== Human SH-SY5Y neuroblastoma cells after six days of retinoic acid followed by retinoic acid plus TPA in 10% serum versus undifferentiated cells (rows 1–434 of 1738) ==

SH-SY5Y neuroblastoma cells were treated with all-trans retinoic acid in 10% fetal bovine serum, with the phorbol ester TPA added from the medium change at day 3, and harvested at day 6. They were compared with undifferentiated cells in 10% serum. TPA is a potent activator of protein kinase C, and prolonged exposure leads to degradation of several PKC isoforms.

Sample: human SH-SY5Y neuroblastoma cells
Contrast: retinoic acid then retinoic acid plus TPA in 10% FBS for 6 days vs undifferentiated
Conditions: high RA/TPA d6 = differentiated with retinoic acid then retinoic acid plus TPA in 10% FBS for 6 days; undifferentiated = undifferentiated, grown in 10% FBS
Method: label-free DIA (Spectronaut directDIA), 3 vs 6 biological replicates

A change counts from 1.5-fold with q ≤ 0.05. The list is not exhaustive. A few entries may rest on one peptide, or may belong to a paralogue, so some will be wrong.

Of 5716 proteins compared, 995 were higher and 743 lower in “high RA/TPA d6” than in “undifferentiated”.

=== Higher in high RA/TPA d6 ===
symbol	description	fold	replicates_agreeing
TFPI2	Tissue factor pathway inhibitor 2	210-fold	3/3
VIP	VIP peptides	23-fold	3/3
CHGB	Secretogranin-1	12-fold	3/3
VGF	Neurosecretory protein VGF	11-fold	3/3
GAL	Galanin peptides	11-fold	3/3
ADAMTS9	A disintegrin and metalloproteinase with thrombospondin motifs 9	10-fold	3/3
NFKB2	Nuclear factor NF-kappa-B p100 subunit	9.9-fold	3/3
MYADM	Myeloid-associated differentiation marker	9.5-fold	3/3
NPY	Pro-neuropeptide Y	9-fold	3/3
PTPRE	Receptor-type tyrosine-protein phosphatase epsilon	9-fold	3/3
GAP43	Neuromodulin	8.8-fold	3/3
ITGA2	Integrin alpha-2	8.6-fold	3/3
MDK	Midkine	8.4-fold	3/3
GATM	Glycine amidinotransferase, mitochondrial	8.4-fold	3/3
CRABP2	Cellular retinoic acid-binding protein 2	8.3-fold	3/3
CTSH	Pro-cathepsin H	8.1-fold	3/3
SCG2	Secretogranin-2	8.1-fold	3/3
LGALS3	Galectin-3	8.1-fold	3/3
CLU	Clusterin	7.9-fold	3/3
ENDOD1	Endonuclease domain-containing 1 protein	7.7-fold	3/3
UQCR10	Cytochrome b-c1 complex subunit 9	7.7-fold	3/3
SYT7	Synaptotagmin-7	7.5-fold	3/3
NPTX2	Neuronal pentraxin-2	7.2-fold	3/3
MVP	Major vault protein	7.2-fold	3/3
OSBPL3	Oxysterol-binding protein-related protein 3	7.1-fold	3/3
CTBS	Di-N-acetylchitobiase	7.1-fold	3/3
APBB1	Amyloid beta precursor protein binding family B member 1	7.1-fold	3/3
PBXIP1	Pre-B-cell leukemia transcription factor-interacting protein 1	7-fold	3/3
ECEL1	Endothelin-converting enzyme-like 1	6.9-fold	3/3
NDUFA9	NADH dehydrogenase [ubiquinone] 1 alpha subcomplex subunit 9, mitochondrial	6.9-fold	3/3
RETREG3	Reticulophagy regulator 3	6.8-fold	3/3
TPST1	Protein-tyrosine sulfotransferase 1	6.7-fold	3/3
TIMP1	Metalloproteinase inhibitor 1	6.7-fold	3/3
ASL	Argininosuccinate lyase	6.7-fold	3/3
DHRS7	Dehydrogenase/reductase SDR family member 7	6.7-fold	3/3
RAB27A	Ras-related protein Rab-27A	6.6-fold	3/3
CDS2	Phosphatidate cytidylyltransferase 2	6.6-fold	3/3
PIGK	GPI-anchor transamidase	6.5-fold	3/3
ASS1	Argininosuccinate synthase	6.3-fold	3/3
TGM2	Protein-glutamine gamma-glutamyltransferase 2	6.1-fold	3/3
PEG10	Retrotransposon-derived protein PEG10	6-fold	3/3
ARHGAP36	Rho GTPase-activating protein 36	6-fold	3/3
ANPEP	Aminopeptidase N	6-fold	3/3
SEC11C	Signal peptidase complex catalytic subunit SEC11C	6-fold	3/3
LPCAT2	Lysophosphatidylcholine acyltransferase 2	5.9-fold	3/3
ABCB11	Bile salt export pump	5.8-fold	3/3
GDPD1	Lysophospholipase D GDPD1	5.8-fold	3/3
CEND1	Cell cycle exit and neuronal differentiation protein 1	5.7-fold	3/3
MCFD2	Multiple coagulation factor deficiency protein 2	5.6-fold	3/3
NFASC	Neurofascin	5.6-fold	3/3
ACADS	Short-chain specific acyl-CoA dehydrogenase, mitochondrial	5.6-fold	3/3
GNG11	Guanine nucleotide-binding protein G(I)/G(S)/G(O) subunit gamma-11	5.5-fold	3/3
DHRS1	Dehydrogenase/reductase SDR family member 1	5.3-fold	3/3
IGF2	Insulin-like growth factor 2	5.3-fold	3/3
GNG8	Guanine nucleotide-binding protein G(I)/G(S)/G(O) subunit gamma-8	5.3-fold	3/3
MFAP2	Microfibrillar-associated protein 2	5.2-fold	3/3
SORCS1	VPS10 domain-containing receptor SorCS1	5.2-fold	3/3
PRSS12	Neurotrypsin	5.2-fold	3/3
SCG5	Neuroendocrine protein 7B2	5.2-fold	3/3
TPBG	Trophoblast glycoprotein	5.2-fold	3/3
SEC61G	Protein transport protein Sec61 subunit gamma	5.1-fold	3/3
DDB2	DNA damage-binding protein 2	5-fold	3/3
LACTB	Serine beta-lactamase-like protein LACTB, mitochondrial	4.9-fold	3/3
BCAP29	B-cell receptor-associated protein 29	4.9-fold	3/3
CCDC83	Coiled-coil domain-containing protein 83	4.8-fold	3/3
SRPRA	Signal recognition particle receptor subunit alpha	4.8-fold	3/3
CPE	Carboxypeptidase E	4.8-fold	3/3
CGREF1	Cell growth regulator with EF hand domain protein 1	4.8-fold	3/3
PLCD1	1-phosphatidylinositol 4,5-bisphosphate phosphodiesterase delta-1	4.7-fold	3/3
SLC27A3	Long-chain fatty acid transport protein 3	4.7-fold	3/3
SCARF2	Scavenger receptor class F member 2	4.7-fold	3/3
SERPINI1	Neuroserpin	4.7-fold	3/3
NR2F1	COUP transcription factor 1	4.7-fold	3/3
ELAPOR2	Endosome/lysosome-associated apoptosis and autophagy regulator family member 2	4.6-fold	3/3
GUSB	Beta-glucuronidase	4.6-fold	3/3
DOCK6	Dedicator of cytokinesis protein 6	4.6-fold	3/3
CST3	Cystatin-C	4.6-fold	3/3
GCH1	GTP cyclohydrolase 1	4.6-fold	3/3
SLC25A40	Mitochondrial glutathione transporter SLC25A40	4.5-fold	3/3
L1CAM	Neural cell adhesion molecule L1	4.5-fold	3/3
GDF15	Growth/differentiation factor 15	4.5-fold	3/3
LAMA5	Laminin subunit alpha-5	4.5-fold	3/3
B2M	Beta-2-microglobulin	4.5-fold	3/3
CEP112	Centrosomal protein of 112 kDa	4.4-fold	3/3
JUND	Transcription factor JunD	4.4-fold	3/3
SMIM1	Small integral membrane protein 1	4.4-fold	3/3
IFI30	Gamma-interferon-inducible lysosomal thiol reductase	4.4-fold	3/3
MBOAT7	Membrane-bound acylglycerophosphatidylinositol O-acyltransferase MBOAT7	4.4-fold	3/3
IGFBP2	Insulin-like growth factor-binding protein 2	4.4-fold	3/3
DKK1	Dickkopf-related protein 1	4.4-fold	3/3
SLC4A7	Anion exchange protein	4.4-fold	3/3
RUSF1	RUS family member 1	4.4-fold	3/3
BLVRB	Flavin reductase (NADPH)	4.3-fold	3/3
SEMA3C	Semaphorin-3C	4.3-fold	3/3
HLA-A	HLA class I histocompatibility antigen, A alpha chain	4.3-fold	3/3
TNFRSF10B	Tumor necrosis factor receptor superfamily member 10B	4.3-fold	3/3
CNST	Consortin	4.2-fold	3/3
TMEM205	Transmembrane protein 205	4.2-fold	3/3
SMIM12	Small integral membrane protein 12	4.2-fold	3/3
NCAM2	Neural cell adhesion molecule 2	4.2-fold	3/3
GNG2	Guanine nucleotide-binding protein G(I)/G(S)/G(O) subunit gamma-2	4.2-fold	3/3
ARSA	Arylsulfatase A	4.2-fold	3/3
RETREG2	Reticulophagy regulator 2	4.2-fold	3/3
TMEM87B	Transmembrane protein 87B	4.2-fold	3/3
B4GAT1	Beta-1,4-glucuronyltransferase 1	4.2-fold	3/3
STBD1	Starch-binding domain-containing protein 1	4.2-fold	3/3
CAPN5	Calpain-5	4.1-fold	3/3
COL6A2	Collagen alpha-2(VI) chain	4.1-fold	3/3
UQCRQ	Cytochrome b-c1 complex subunit 8	4.1-fold	3/3
TIMP2	Metalloproteinase inhibitor 2	4.1-fold	3/3
LGALS1	Galectin-1	4-fold	3/3
SIAE	Sialate O-acetylesterase	4-fold	3/3
EPB41L2	Band 4.1-like protein 2	4-fold	3/3
PLGRKT	Plasminogen receptor (KT)	4-fold	3/3
MPV17	Mitochondrial inner membrane protein Mpv17	4-fold	3/3
PRAF2	PRA1 family protein 2	4-fold	3/3
JAGN1	Protein jagunal homolog 1	4-fold	3/3
NCOA7	Nuclear receptor coactivator 7	4-fold	3/3
ATP7A	Copper-transporting ATPase 1	3.9-fold	3/3
MYO1D	Unconventional myosin-Id	3.9-fold	3/3
CRELD2	Protein disulfide isomerase CRELD2	3.9-fold	3/3
PTRH1	Peptidyl-tRNA hydrolase	3.9-fold	3/3
ABCB8	Mitochondrial potassium channel ATP-binding subunit	3.9-fold	3/3
RHBDD2	Rhomboid domain-containing protein 2	3.9-fold	3/3
CD276	CD276 antigen	3.8-fold	3/3
NAGA	Alpha-N-acetylgalactosaminidase	3.8-fold	3/3
TMEM63B	Mechanosensitive cation channel TMEM63B	3.8-fold	3/3
PDE4B	3',5'-cyclic-AMP phosphodiesterase 4B	3.8-fold	3/3
CLVS1	Clavesin-1	3.8-fold	3/3
RXRB	Retinoic acid receptor RXR-beta	3.8-fold	3/3
DNAJC3	DnaJ homolog subfamily C member 3	3.8-fold	3/3
PDIA5	Protein disulfide-isomerase A5	3.8-fold	3/3
TMEM65	Transmembrane protein 65	3.8-fold	3/3
GNG7	Guanine nucleotide-binding protein G(I)/G(S)/G(O) subunit gamma-7	3.8-fold	3/3
MANBAL	Protein MANBAL	3.8-fold	3/3
FAT1	Protocadherin Fat 1	3.8-fold	3/3
CD99	CD99 antigen	3.7-fold	3/3
CD58	Lymphocyte function-associated antigen 3	3.7-fold	3/3
PGS1	CDP-diacylglycerol--glycerol-3-phosphate 3-phosphatidyltransferase, mitochondrial	3.7-fold	3/3
CYB5R1	NADH-cytochrome b5 reductase 1	3.7-fold	3/3
MOGS	Mannosyl-oligosaccharide glucosidase	3.7-fold	3/3
ACE	Angiotensin-converting enzyme	3.7-fold	3/3
TMEM126A	Transmembrane protein 126A	3.7-fold	3/3
SPCS2	Signal peptidase complex subunit 2	3.6-fold	3/3
ACADVL	Very long-chain specific acyl-CoA dehydrogenase, mitochondrial	3.6-fold	3/3
SPOUT1	28S rRNA (uridine-N(3))-methyltransferase	3.6-fold	3/3
TP53I11	Tumor protein p53-inducible protein 11	3.6-fold	3/3
MKKS	Alternative protein MKKS	3.6-fold	3/3
DKK3	Dickkopf-related protein 3	3.6-fold	3/3
NME3	Nucleoside diphosphate kinase 3	3.6-fold	3/3
TRAV12-3	T cell receptor alpha variable 12-3	3.6-fold	3/3
PCOLCE	Procollagen C-endopeptidase enhancer 1	3.6-fold	3/3
FBXO2	F-box only protein 2	3.6-fold	3/3
CNTNAP1	Contactin-associated protein 1	3.6-fold	3/3
PIGS	GPI-anchor transamidase component PIGS	3.5-fold	3/3
HSD17B12	Very-long-chain 3-oxoacyl-CoA reductase	3.5-fold	3/3
CYBC1	Cytochrome b-245 chaperone 1	3.5-fold	3/3
ACSF2	Medium-chain acyl-CoA ligase ACSF2, mitochondrial	3.5-fold	3/3
OGFOD3	2-oxoglutarate and iron-dependent oxygenase domain-containing protein 3	3.5-fold	3/3
PLA2G15	Lysosomal phospholipase A and acyltransferase	3.5-fold	3/3
CDIPT	CDP-diacylglycerol--inositol 3-phosphatidyltransferase	3.5-fold	3/3
MMP2	72 kDa type IV collagenase	3.5-fold	3/3
DLG5	Disks large homolog 5	3.5-fold	3/3
CRAT	Carnitine O-acetyltransferase	3.5-fold	3/3
OTUD6A	OTU domain-containing protein 6A	3.4-fold	3/3
DCAKD	Dephospho-CoA kinase domain-containing protein	3.4-fold	3/3
FCGRT	IgG receptor FcRn large subunit p51	3.4-fold	3/3
YBX2	Y-box-binding protein 2	3.4-fold	3/3
PARS2	Probable proline--tRNA ligase, mitochondrial	3.4-fold	3/3
WIPF1	WAS/WASL-interacting protein family member 1	3.4-fold	3/3
OGDHL	2-oxoglutarate dehydrogenase-like, mitochondrial	3.4-fold	3/3
ATP5MJ	ATP synthase F(0) complex subunit j, mitochondrial	3.4-fold	3/3
ITGA1	Integrin alpha-1	3.4-fold	3/3
IGFBP4	Insulin-like growth factor-binding protein 4	3.4-fold	3/3
FKBP14	Peptidyl-prolyl cis-trans isomerase FKBP14	3.4-fold	3/3
SLC18A3	Vesicular acetylcholine transporter	3.4-fold	3/3
ARMCX1	Armadillo repeat-containing X-linked protein 1	3.4-fold	3/3
SSBP2	Single-stranded DNA-binding protein 2	3.4-fold	3/3
TANC2	Protein TANC2	3.4-fold	3/3
CRISPLD1	Cysteine-rich secretory protein LCCL domain-containing 1	3.4-fold	3/3
NDUFA4	Cytochrome c oxidase subunit NDUFA4	3.4-fold	3/3
CDKN1B	Cyclin-dependent kinase inhibitor 1B	3.3-fold	3/3
NDRG1	Protein NDRG1	3.3-fold	3/3
REL	Proto-oncogene c-Rel	3.3-fold	3/3
LRCH4	Leucine-rich repeat and calponin homology domain-containing protein 4	3.3-fold	3/3
APOL2	Apolipoprotein L2	3.3-fold	3/3
IGF1R	Insulin-like growth factor 1 receptor	3.3-fold	3/3
JUP	Junction plakoglobin	3.3-fold	3/3
GHDC	GH3 domain-containing protein	3.3-fold	3/3
TMX4	Thioredoxin-related transmembrane protein 4	3.3-fold	3/3
METTL15	12S rRNA N(4)-cytidine methyltransferase METTL15	3.3-fold	3/3
PIGT	GPI-anchor transamidase component PIGT	3.3-fold	3/3
NPC2	NPC intracellular cholesterol transporter 2	3.3-fold	3/3
DPM1	Dolichol-phosphate mannosyltransferase subunit 1	3.3-fold	3/3
BICD1	Protein bicaudal D homolog 1	3.2-fold	3/3
HEXB	Beta-hexosaminidase subunit beta	3.2-fold	3/3
GPR107	Protein GPR107	3.2-fold	3/3
FAHD2B/FAHD2A	Oxaloacetate tautomerase FAHD2B, mitochondrial	3.2-fold	3/3
PLCH1	1-phosphatidylinositol 4,5-bisphosphate phosphodiesterase eta-1	3.2-fold	3/3
RHOC	Rho-related GTP-binding protein RhoC	3.2-fold	3/3
FDXR	NADPH:adrenodoxin oxidoreductase, mitochondrial	3.2-fold	3/3
TRAPPC5	Trafficking protein particle complex subunit 5	3.2-fold	3/3
SEC63	Translocation protein SEC63 homolog	3.2-fold	3/3
FKBP11	Peptidyl-prolyl cis-trans isomerase FKBP11	3.2-fold	3/3
DNAJC10	DnaJ homolog subfamily C member 10	3.2-fold	3/3

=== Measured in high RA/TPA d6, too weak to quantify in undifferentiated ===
gene	description	replicates_detected
C18orf32	UPF0729 protein C18orf32	3/3
TM7SF2	Delta(14)-sterol reductase TM7SF2	3/3
GAS6	Growth arrest-specific protein 6	3/3
HMCN2	Hemicentin-2	3/3
N4BP2	NEDD4-binding protein 2	3/3
TOX2	TOX high mobility group box family member 2	3/3
EGFL7	Epidermal growth factor-like protein 7	3/3
ACHE	Acetylcholinesterase	3/3
DKK2	Dickkopf-related protein 2	3/3
PLTP	Phospholipid transfer protein	3/3
TAMM41	Phosphatidate cytidylyltransferase, mitochondrial	3/3
PROS1	Vitamin K-dependent protein S	3/3
PHLDA3	Pleckstrin homology-like domain family A member 3	3/3
PGAM2	Phosphoglycerate mutase 2	3/3
BCORL1	BCL-6 corepressor-like protein 1	3/3
SGIP1	SH3-containing GRB2-like protein 3-interacting protein 1	3/3
GATA4	Transcription factor GATA-4	3/3
SPP1	Osteopontin	3/3
VRK3	Serine/threonine-protein kinase VRK3	3/3
SVIL	Supervillin	3/3
MGP	Matrix Gla protein	3/3
IL13RA2	Interleukin-13 receptor subunit alpha-2	3/3
LGR5	Leucine-rich repeat-containing G-protein coupled receptor 5	3/3
RNF170	E3 ubiquitin-protein ligase RNF170	3/3

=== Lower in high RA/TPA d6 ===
gene	name	fold	replicates_agreeing
PLPP3	Phospholipid phosphatase 3	150-fold	3/3
TAGLN	Transgelin	21-fold	3/3
CYP26A1	Cytochrome P450 26A1	13-fold	3/3
ELOF1	Transcription elongation factor 1 homolog	12-fold	3/3
KPTN	KICSTOR complex protein kaptin	11-fold	2/2
RRM1	Ribonucleoside-diphosphate reductase large subunit	9.6-fold	3/3
UBE2T	Ubiquitin-conjugating enzyme E2 T	9.4-fold	3/3
PRKCH/PRKCE	Protein kinase C eta type	9.4-fold	3/3
PRKCA	Protein kinase C alpha type	8.8-fold	3/3
SLC39A14	Metal cation symporter ZIP14	8.1-fold	2/2
CHEK1	Serine/threonine-protein kinase Chk1	8-fold	2/2
NOP53	Ribosome biogenesis protein NOP53	8-fold	3/3
TMSB15A/TMSB15B	Thymosin beta-15A	7.9-fold	3/3
COL3A1	Collagen alpha-1(III) chain	7.8-fold	3/3
GMNN	Geminin	7.6-fold	2/2
C4A	Complement C4-A	7.5-fold	3/3
NOLC1	Nucleolar and coiled-body phosphoprotein 1	5.9-fold	3/3
TYMS	Thymidylate synthase	5.7-fold	3/3
CFAP74	Cilia- and flagella-associated protein 74	5.4-fold	3/3
DHFR	Dihydrofolate reductase	5.4-fold	3/3
RAD18	E3 ubiquitin-protein ligase RAD18	5.2-fold	3/3
THBS1	Thrombospondin-1	5.2-fold	2/2
RRM2	Ribonucleoside-diphosphate reductase subunit M2	5.1-fold	3/3
SKA3	Spindle and kinetochore-associated protein 3	5-fold	2/2
SLX9	Ribosome biogenesis protein SLX9 homolog	5-fold	3/3
FTL	Ferritin light chain	4.9-fold	2/2
SDC2	Syndecan-2	4.9-fold	3/3
KEAP1	Kelch-like ECH-associated protein 1	4.8-fold	3/3
BRAT1	Integrator complex assembly factor BRAT1	4.7-fold	3/3
METTL5	rRNA N(6)-adenosine-methyltransferase METTL5	4.7-fold	3/3
H2AC20/H2AC18	Histone H2A type 2-C	4.5-fold	3/3
UBE2S	Ubiquitin-conjugating enzyme E2 S	4.4-fold	3/3
REXO4	RNA exonuclease 4	4.3-fold	3/3
AP4B1	AP-4 complex subunit beta-1	4.3-fold	2/2
RMI1	RecQ-mediated genome instability protein 1	4.3-fold	2/2
TPM2	Beta tropomyosin isoform	4.2-fold	3/3
TSPAN3	Tetraspanin-3	4.2-fold	3/3
DCAF16	DDB1- and CUL4-associated factor 16	4.1-fold	3/3
TIPIN	TIMELESS-interacting protein	4.1-fold	2/2
HIRIP3	HIRA-interacting protein 3	3.9-fold	3/3
FEV	Protein FEV	3.9-fold	2/2
RAD51C	DNA repair protein RAD51 homolog 3	3.9-fold	3/3
S100A4	Protein S100-A4	3.8-fold	3/3
CKS1B	Cyclin-dependent kinases regulatory subunit 1	3.8-fold	3/3
UBE2G1	Ubiquitin-conjugating enzyme E2 G1	3.8-fold	3/3
ITPK1	Inositol-tetrakisphosphate 1-kinase	3.7-fold	3/3
YME1L1	ATP-dependent zinc metalloprotease YME1L1	3.7-fold	3/3
RP9	Retinitis pigmentosa 9 protein	3.7-fold	3/3
CLNS1A	Methylosome subunit pICln	3.7-fold	3/3
TMSB10	Thymosin beta-10	3.7-fold	3/3
POLA2	DNA polymerase alpha subunit B	3.7-fold	3/3
SPPL2A	Signal peptide peptidase-like 2A	3.6-fold	3/3
SLC29A1	Equilibrative nucleoside transporter 1	3.6-fold	3/3
PPP2R1B	Serine/threonine-protein phosphatase 2A 65 kDa regulatory subunit A beta isoform	3.6-fold	3/3
TIMM17A	Mitochondrial import inner membrane translocase subunit Tim17-A	3.5-fold	2/2
RPF2	Ribosome production factor 2 homolog	3.5-fold	2/2
CDK4	Cyclin-dependent kinase 4	3.4-fold	3/3
UHRF1	E3 ubiquitin-protein ligase UHRF1	3.4-fold	3/3
GPATCH2	G patch domain-containing protein 2	3.4-fold	2/2
ARMC6	Armadillo repeat-containing protein 6	3.4-fold	3/3
MTHFD2	Bifunctional methylenetetrahydrofolate dehydrogenase/cyclohydrolase, mitochondrial	3.4-fold	3/3
PBK	Lymphokine-activated killer T-cell-originated protein kinase	3.3-fold	3/3
RBM3	RNA-binding protein 3	3.3-fold	3/3
SLC5A6	Sodium-dependent multivitamin transporter	3.3-fold	3/3
GEMIN2	Gem-associated protein 2	3.3-fold	2/2
OGFOD1	Prolyl 3-hydroxylase OGFOD1	3.2-fold	3/3
FANCD2	Fanconi anemia group D2 protein	3.2-fold	3/3
UBE2C	Ubiquitin-conjugating enzyme E2 C	3.2-fold	3/3
ZFYVE19	Abscission/NoCut checkpoint regulator	3.2-fold	2/2
ATAD2	ATPase family AAA domain-containing protein 2	3.2-fold	3/3
CAV1	Caveolin-1	3.2-fold	2/2
PRKAR1A	cAMP-dependent protein kinase type I-alpha regulatory subunit	3.2-fold	3/3
RIOK1	Serine/threonine-protein kinase RIO1	3.2-fold	3/3
TK1	Thymidine kinase, cytosolic	3.2-fold	3/3
NDC80	Kinetochore protein NDC80 homolog	3.1-fold	3/3
PCNA	Proliferating cell nuclear antigen	3.1-fold	3/3
C5orf22	UPF0489 protein C5orf22	3.1-fold	3/3
DNAAF5	Dynein axonemal assembly factor 5	3.1-fold	3/3
DOHH	Deoxyhypusine hydroxylase	3.1-fold	3/3
INCENP	Inner centromere protein	3-fold	2/2
PRIM1	DNA primase small subunit	3-fold	3/3
FAR1	Fatty acyl-CoA reductase 1	3-fold	3/3
MTHFR	Methylenetetrahydrofolate reductase (NADPH)	3-fold	3/3
PRMT8	Protein arginine N-methyltransferase 8	3-fold	3/3
WDHD1	WD repeat and HMG-box DNA-binding protein 1	3-fold	3/3
PRMT1	Protein arginine N-methyltransferase 1	3-fold	3/3
SUB1	Activated RNA polymerase II transcriptional coactivator p15	3-fold	3/3
NCAPG2	Condensin-2 complex subunit G2	3-fold	3/3
KLHDC2	Kelch domain-containing protein 2	2.9-fold	3/3
TPX2	Targeting protein for Xklp2	2.9-fold	3/3
LTV1	Protein LTV1 homolog	2.9-fold	3/3
DNAJC12	DnaJ homolog subfamily C member 12	2.9-fold	3/3
COL15A1	Collagen alpha-1(XV) chain	2.9-fold	3/3
CHAF1B	Chromatin assembly factor 1 subunit B	2.9-fold	3/3
SIX3/SIX6	Homeobox protein SIX3	2.9-fold	3/3
UBTF	Nucleolar transcription factor 1	2.8-fold	3/3
ATXN7L3B	Ataxin-7-like protein 3B	2.8-fold	3/3
MCM7	DNA replication licensing factor MCM7	2.8-fold	3/3
C8orf33	UPF0488 protein C8orf33	2.8-fold	3/3
NT5C1A	Cytosolic 5'-nucleotidase 1A	2.8-fold	3/3
SHD	SH2 domain-containing adapter protein D	2.8-fold	3/3
AIRIM	AFG2-interacting ribosome maturation factor	2.8-fold	3/3
HAUS6	HAUS augmin-like complex subunit 6	2.7-fold	3/3
HSPBP1	Hsp70-binding protein 1	2.7-fold	3/3
JADE1	Protein Jade-1	2.7-fold	3/3
TMA7	Translation machinery-associated protein 7	2.7-fold	3/3
MCM2	DNA replication licensing factor MCM2	2.7-fold	3/3
CDC123	Translation initiation factor eIF2 assembly protein	2.7-fold	3/3
CDK1	Cyclin-dependent kinase 1	2.7-fold	3/3
LRRC58	Leucine-rich repeat-containing protein 58	2.6-fold	3/3
RNF114	E3 ubiquitin-protein ligase RNF114	2.6-fold	3/3
ZNF3	Zinc finger protein 3	2.6-fold	3/3
NAA40	N-alpha-acetyltransferase 40	2.6-fold	3/3
H1-5	Histone H1.5	2.6-fold	3/3
CCND1	G1/S-specific cyclin-D1	2.6-fold	3/3
METAP2	Methionine aminopeptidase 2	2.6-fold	3/3
KIF11	Kinesin-like protein KIF11	2.6-fold	3/3
DTL	Denticleless protein homolog	2.6-fold	3/3
ATP1B3	Sodium/potassium-transporting ATPase subunit beta-3	2.6-fold	3/3
RB1	Retinoblastoma-associated protein	2.6-fold	3/3
RTF1	RNA polymerase-associated protein RTF1 homolog	2.6-fold	3/3
GPATCH4	G patch domain-containing protein 4	2.6-fold	3/3
RPL35	Large ribosomal subunit protein uL29	2.6-fold	3/3
NECTIN1	Nectin-1	2.6-fold	3/3
RPL38	Large ribosomal subunit protein eL38	2.6-fold	3/3
RSL1D1	Ribosomal L1 domain-containing protein 1	2.6-fold	3/3
HMGB1	High mobility group protein B1	2.6-fold	3/3
KCTD15	BTB/POZ domain-containing protein KCTD15	2.6-fold	3/3
RPS24	Small ribosomal subunit protein eS24	2.6-fold	3/3
PALS2	Protein PALS2	2.6-fold	3/3
MAD2L1	Mitotic spindle assembly checkpoint protein MAD2A	2.6-fold	3/3
SPC24	Kinetochore protein Spc24	2.6-fold	3/3
PCM1	Pericentriolar material 1 protein	2.6-fold	3/3
DCHS1	Protocadherin-16	2.6-fold	3/3
DAG1	Dystroglycan 1	2.6-fold	3/3
NCDN	Neurochondrin	2.6-fold	3/3
FANCI	Fanconi anemia group I protein	2.6-fold	3/3
RRP1B	Ribosomal RNA processing protein 1 homolog B	2.6-fold	3/3
UCK2	Uridine-cytidine kinase 2	2.5-fold	3/3
ZFYVE16	Zinc finger FYVE domain-containing protein 16	2.5-fold	3/3
NCAPH	Condensin complex subunit 2	2.5-fold	3/3
RRP15	RRP15-like protein	2.5-fold	3/3
UBR7	Putative E3 ubiquitin-protein ligase UBR7	2.5-fold	3/3
CENPF	Centromere protein F	2.5-fold	3/3
MCM6	DNA replication licensing factor MCM6	2.5-fold	3/3
KTI12	Protein KTI12 homolog	2.5-fold	2/2
PRIM2	DNA primase large subunit	2.5-fold	3/3
HK2	Hexokinase-2	2.5-fold	3/3
RNF14	E3 ubiquitin-protein ligase RNF14	2.5-fold	3/3
DCTPP1	dCTP pyrophosphatase 1	2.5-fold	3/3
ZNF330	Zinc finger protein 330	2.5-fold	3/3
DESI1	Desumoylating isopeptidase 1	2.5-fold	2/2
HMGCS1	Hydroxymethylglutaryl-CoA synthase, cytoplasmic	2.5-fold	3/3
MAT2A	S-adenosylmethionine synthase isoform type-2	2.5-fold	3/3
SRM	Spermidine synthase	2.5-fold	3/3
UBE2E1	Ubiquitin-conjugating enzyme E2 E1	2.5-fold	3/3
SPTBN2	Spectrin beta chain, non-erythrocytic 2	2.5-fold	3/3
CDC45	Cell division control protein 45 homolog	2.5-fold	3/3
KMT2A	Histone-lysine N-methyltransferase 2A	2.5-fold	3/3
MARCKSL1	MARCKS-related protein	2.4-fold	3/3
KLHL42	Kelch-like protein 42	2.4-fold	3/3
RNF181	E3 ubiquitin-protein ligase RNF181	2.4-fold	3/3
GRK3	G protein-coupled receptor kinase 3	2.4-fold	3/3
DDX21	Nucleolar RNA helicase 2	2.4-fold	3/3
YTHDC2	3'-5' RNA helicase YTHDC2	2.4-fold	3/3
BCAT1	Branched-chain-amino-acid aminotransferase, cytosolic	2.4-fold	3/3
URM1	Ubiquitin-related modifier 1	2.4-fold	3/3
SPC25	Kinetochore protein Spc25	2.4-fold	3/3
GATA3	Trans-acting T-cell-specific transcription factor GATA-3	2.4-fold	3/3
PHAX	Phosphorylated adapter RNA export protein	2.4-fold	3/3
FCF1	rRNA-processing protein FCF1 homolog	2.4-fold	3/3
BIRC5	Baculoviral IAP repeat-containing protein 5	2.4-fold	3/3
TXNL4B	Thioredoxin-like protein 4B	2.4-fold	2/2
NFATC2IP	NFATC2-interacting protein	2.4-fold	3/3
RPL36AL	Ribosomal protein eL42-like	2.4-fold	3/3
RPS25	Small ribosomal subunit protein eS25	2.4-fold	3/3
MCM4	DNA replication licensing factor MCM4	2.4-fold	3/3
VSNL1	Visinin-like protein 1	2.4-fold	3/3
NACA	Nascent polypeptide-associated complex subunit alpha, muscle-specific form	2.3-fold	3/3
NOB1	RNA-binding protein NOB1	2.3-fold	3/3
IVNS1ABP	Influenza virus NS1A-binding protein	2.3-fold	3/3
ASNS	Asparagine synthetase [glutamine-hydrolyzing]	2.3-fold	3/3
LLPH	Protein LLP homolog	2.3-fold	3/3
GINS1	DNA replication complex GINS protein PSF1	2.3-fold	3/3
DDX18	ATP-dependent RNA helicase DDX18	2.3-fold	3/3
UFC1	Ubiquitin-fold modifier-conjugating enzyme 1	2.3-fold	3/3
RSRC1	Serine/Arginine-related protein 53	2.3-fold	3/3
ORC6	Origin recognition complex subunit 6	2.3-fold	3/3
ISOC1	Isochorismatase domain-containing protein 1	2.3-fold	3/3
H1-2	Histone H1.2	2.3-fold	3/3
AAMP	Angio-associated migratory cell protein	2.3-fold	3/3
PSAT1	Phosphoserine aminotransferase	2.3-fold	3/3
CDK2	Cyclin-dependent kinase 2	2.3-fold	3/3
CHRAC1	Chromatin accessibility complex protein 1	2.3-fold	3/3
ZNF428	Zinc finger protein 428	2.3-fold	3/3
ERF	ETS domain-containing transcription factor ERF	2.3-fold	3/3
LMO1/LMO3	Rhombotin-1	2.3-fold	2/2
GABPB1	GA-binding protein subunit beta-1	2.3-fold	3/3
TP53I3	Quinone oxidoreductase PIG3	2.3-fold	3/3
SMARCAD1	SWI/SNF-related matrix-associated actin-dependent regulator of chromatin subfamily A containing DEAD/H box 1	2.3-fold	3/3
PTPRS	Receptor-type tyrosine-protein phosphatase S	2.3-fold	3/3
RPS13	Small ribosomal subunit protein uS15	2.3-fold	3/3
FAM107B	Protein FAM107B	2.2-fold	3/3
TOP3B	DNA topoisomerase 3-beta-1	2.2-fold	3/3
RLIG1	RNA ligase 1	2.2-fold	3/3

Protein kinase C alpha and eta/epsilon are strongly reduced, the expected consequence of sustained phorbol ester exposure, and TFPI2 is the most strongly raised protein. Cell cycle and DNA synthesis proteins (CDK1, CHEK1, RRM1, RRM2, TYMS, geminin) fall, whereas neuropeptides and growth-cone proteins such as VIP, NPY, galanin and GAP43 rise.